Cndp2 (Cytosolic non-specific dipeptidase) in Cricetulus griseus

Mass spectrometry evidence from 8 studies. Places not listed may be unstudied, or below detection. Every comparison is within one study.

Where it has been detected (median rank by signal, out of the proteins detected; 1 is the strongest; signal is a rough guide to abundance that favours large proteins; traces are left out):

* CHO cells  rank 100 of 1100 (1 study)
* CHO-K1 cells  rank 210 of 3000 (5 studies, 51 to 340)
* V79 cells  rank 270 of 2200 (1 study)
* CHO-K1GS cells  rank 980 of 4700 (1 study)

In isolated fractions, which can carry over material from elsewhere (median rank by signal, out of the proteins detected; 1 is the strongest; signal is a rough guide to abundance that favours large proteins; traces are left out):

* CHO cells, culture medium  rank 120 of 1400 (1 study)

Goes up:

* late death phase vs logarithmic phase [CHO-K1 suspension cells from bioreactor cultures]: 4.1-fold (n=2)
* stationary phase (168 h) vs exponential growth phase (96 h) [non-antibody-producing CHO-K1GS cells grown in shake-flask culture]: 1.6-fold (n=4)

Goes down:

* concentrated feed (hyperosmolality) vs control medium addition, day 8 [CHO DP-12 cells in fed-batch suspension culture, day 8]: 1.6-fold (n=4)